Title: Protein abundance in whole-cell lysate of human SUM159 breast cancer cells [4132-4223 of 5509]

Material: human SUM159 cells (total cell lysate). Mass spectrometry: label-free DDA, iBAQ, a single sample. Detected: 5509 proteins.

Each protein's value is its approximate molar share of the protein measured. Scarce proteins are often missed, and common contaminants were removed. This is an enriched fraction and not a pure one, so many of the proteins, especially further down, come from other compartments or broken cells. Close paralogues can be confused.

4132. FITM2 – Acyl-coenzyme A diphosphatase FITM2 [Q8N6M3] | 5.3 ppm
4133. NCK2 – Cytoplasmic protein NCK2 [O43639] | 5.3 ppm
4134. CBX8 – Chromobox protein homolog 8 [Q9HC52] | 5.3 ppm
4135. CNOT6L – CCR4-NOT transcription complex subunit 6-like [Q96LI5] | 5.3 ppm
4136. TAMM41 – Phosphatidate cytidylyltransferase, mitochondrial [Q96BW9] | 5.3 ppm
4137. CCDC127 – Coiled-coil domain-containing protein 127 [Q96BQ5] | 5.3 ppm
4138. GABPA – GA-binding protein alpha chain [Q06546] | 5.3 ppm
4139. ECE1 – Endothelin-converting enzyme 1 [P42892] | 5.3 ppm
4140. GPALPP1 – GPALPP motifs-containing protein 1 [Q8IXQ4] | 5.3 ppm
4141. CNOT8 – CCR4-NOT transcription complex subunit 8 [Q9UFF9] | 5.3 ppm
4142. RTN4IP1 – NAD(P)H oxidoreductase RTN4IP1, mitochondrial [Q8WWV3] | 5.3 ppm
4143. BOLA1 – BolA-like protein 1 [Q9Y3E2] | 5.3 ppm
4144. MON2 – Protein MON2 homolog [Q7Z3U7] | 5.3 ppm
4145. MARK3 – MAP/microtubule affinity-regulating kinase 3 [P27448] | 5.3 ppm
4146. MCAM – Cell surface glycoprotein MUC18 [P43121] | 5.3 ppm
4147. SLC4A1AP – Kanadaptin [Q9BWU0] | 5.3 ppm
4148. INTS6 – Integrator complex subunit 6 [Q9UL03] | 5.3 ppm
4149. FMNL2 – Formin-like protein 2 [Q96PY5] | 5.3 ppm
4150. SRCAP – Helicase SRCAP [Q6ZRS2] | 5.3 ppm
4151. POLR3D – DNA-directed RNA polymerase III subunit RPC4 [P05423] | 5.2 ppm
4152. ARHGAP25 – Rho GTPase-activating protein 25 [P42331] | 5.2 ppm
4153. GFM2 – Ribosome-releasing factor 2, mitochondrial [Q969S9] | 5.2 ppm
4154. LRRFIP2 – Leucine-rich repeat flightless-interacting protein 2 [Q9Y608] | 5.2 ppm
4155. TSC22D4 – TSC22 domain family protein 4 [Q9Y3Q8] | 5.2 ppm
4156. PHIP – PH-interacting protein [Q8WWQ0] | 5.2 ppm
4157. VPS18 – Vacuolar protein sorting-associated protein 18 homolog [Q9P253] | 5.2 ppm
4158. SNX7 – Sorting nexin-7 [Q9UNH6] | 5.2 ppm
4159. AAGAB – Alpha- and gamma-adaptin-binding protein p34 [Q6PD74] | 5.2 ppm
4160. ABT1 – Activator of basal transcription 1 [Q9ULW3] | 5.2 ppm
4161. KIF21A – Kinesin-like protein KIF21A [Q7Z4S6] | 5.2 ppm
4162. URI1 – Unconventional prefoldin RPB5 interactor 1 [O94763] | 5.2 ppm
4163. PI4KB – Phosphatidylinositol 4-kinase beta [Q9UBF8] | 5.2 ppm
4164. TRIM23 – E3 ubiquitin-protein ligase TRIM23 [P36406] | 5.2 ppm
4165. MSMO1 – Methylsterol monooxygenase 1 [Q15800] | 5.2 ppm
4166. PCYOX1L – Prenylcysteine oxidase 1-like [Q8NBM8] | 5.2 ppm
4167. PTK7 – Inactive tyrosine-protein kinase 7 [Q13308] | 5.2 ppm
4168. CHD7 – Chromodomain-helicase-DNA-binding protein 7 [Q9P2D1] | 5.1 ppm
4169. ACAD11 – Acyl-CoA dehydrogenase family member 11 [Q709F0] | 5.1 ppm
4170. RAPH1 – Ras-associated and pleckstrin homology domains-containing protein 1 [Q70E73] | 5.1 ppm
4171. LENG8 – Leukocyte receptor cluster member 8 [Q96PV6] | 5.1 ppm
4172. HINT3 – Adenosine 5'-monophosphoramidase HINT3 [Q9NQE9] | 5.1 ppm
4173. PPFIA1 – Liprin-alpha-1 [Q13136] | 5.1 ppm
4174. HAUS4 – HAUS augmin-like complex subunit 4 [Q9H6D7] | 5.1 ppm
4175. SLC2A3/SLC2A14 – Solute carrier family 2, facilitated glucose transporter member 3 [P11169] | 5.1 ppm
4176. MAP2K7 – Dual specificity mitogen-activated protein kinase kinase 7 [O14733] | 5.1 ppm
4177. GPD2 – Glycerol-3-phosphate dehydrogenase, mitochondrial [P43304] | 5.1 ppm
4178. PNISR – Arginine/serine-rich protein PNISR [Q8TF01] | 5.1 ppm
4179. MAP3K4 – Mitogen-activated protein kinase kinase kinase 4 [Q9Y6R4] | 5.1 ppm
4180. ENDOD1 – Endonuclease domain-containing 1 protein [O94919] | 5 ppm
4181. MYL6B – Myosin light chain 6B [P14649] | 5 ppm
4182. APOBEC3C – DNA dC->dU-editing enzyme APOBEC-3C [Q9NRW3] | 5 ppm
4183. BAG1 – BAG family molecular chaperone regulator 1 [Q99933] | 5 ppm
4184. ABCC1 – Multidrug resistance-associated protein 1 [P33527] | 5 ppm
4185. NAXD – ATP-dependent (S)-NAD(P)H-hydrate dehydratase [Q8IW45] | 5 ppm
4186. WAPL – Wings apart-like protein homolog [Q7Z5K2] | 5 ppm
4187. MINDY3 – Ubiquitin carboxyl-terminal hydrolase MINDY-3 [Q9H8M7] | 5 ppm
4188. BAG4 – BAG family molecular chaperone regulator 4 [O95429] | 5 ppm
4189. CNOT10 – CCR4-NOT transcription complex subunit 10 [Q9H9A5] | 5 ppm
4190. NOL8 – Nucleolar protein 8 [Q76FK4] | 5 ppm
4191. CWC22 – Pre-mRNA-splicing factor CWC22 homolog [Q9HCG8] | 5 ppm
4192. HS2ST1 – Heparan sulfate 2-O-sulfotransferase 1 [Q7LGA3] | 5 ppm
4193. COG8 – Conserved oligomeric Golgi complex subunit 8 [Q96MW5] | 5 ppm
4194. NT5C3B – 7-methylguanosine phosphate-specific 5'-nucleotidase [Q969T7] | 5 ppm
4195. ERF – ETS domain-containing transcription factor ERF [P50548] | 5 ppm
4196. SLC44A1 – Choline transporter-like protein 1 [Q8WWI5] | 4.9 ppm
4197. ACY1 – Aminoacylase-1 [Q03154] | 4.9 ppm
4198. B3GAT3 – Galactosylgalactosylxylosylprotein 3-beta-glucuronosyltransferase 3 [O94766] | 4.9 ppm
4199. NCKIPSD – NCK-interacting protein with SH3 domain [Q9NZQ3] | 4.9 ppm
4200. MAP2 – Microtubule-associated protein 2 [P11137] | 4.9 ppm
4201. MRM2 – rRNA methyltransferase 2, mitochondrial [Q9UI43] | 4.9 ppm
4202. MTCL2 – Microtubule cross-linking factor 2 [O94964] | 4.9 ppm
4203. PTK2B – Protein-tyrosine kinase 2-beta [Q14289] | 4.9 ppm
4204. ARMCX3 – Armadillo repeat-containing X-linked protein 3 [Q9UH62] | 4.9 ppm
4205. EPN2 – Epsin-2 [O95208] | 4.9 ppm
4206. INTS1 – Integrator complex subunit 1 [Q8N201] | 4.9 ppm
4207. PIK3C3 – Phosphatidylinositol 3-kinase catalytic subunit type 3 [Q8NEB9] | 4.9 ppm
4208. SLBP – Histone RNA hairpin-binding protein [Q14493] | 4.9 ppm
4209. ALCAM – CD166 antigen [Q13740] | 4.9 ppm
4210. CHUK – Inhibitor of nuclear factor kappa-B kinase subunit alpha [O15111] | 4.9 ppm
4211. LYRM2 – LYR motif-containing protein 2 [Q9NU23] | 4.9 ppm
4212. DIP2B – Disco-interacting protein 2 homolog B [Q9P265] | 4.9 ppm
4213. NVL – Nuclear valosin-containing protein-like [O15381] | 4.8 ppm
4214. SZT2 – KICSTOR complex protein SZT2 [Q5T011] | 4.8 ppm
4215. MLST8 – Target of rapamycin complex subunit LST8 [Q9BVC4] | 4.8 ppm
4216. DLGAP5 – Disks large-associated protein 5 [Q15398] | 4.8 ppm
4217. RPS6KA3 – Ribosomal protein S6 kinase alpha-3 [P51812] | 4.8 ppm
4218. SELENOF – Selenoprotein F [O60613] | 4.8 ppm
4219. ACAD8 – Isobutyryl-CoA dehydrogenase, mitochondrial [Q9UKU7] | 4.8 ppm
4220. MAEA – E3 ubiquitin-protein transferase MAEA [Q7L5Y9] | 4.8 ppm
4221. ELMO2 – Engulfment and cell motility protein 2 [Q96JJ3] | 4.8 ppm
4222. XIAP – E3 ubiquitin-protein ligase XIAP [P98170] | 4.8 ppm
4223. PPP3CB – Serine/threonine-protein phosphatase 2B catalytic subunit beta isoform [P16298] | 4.8 ppm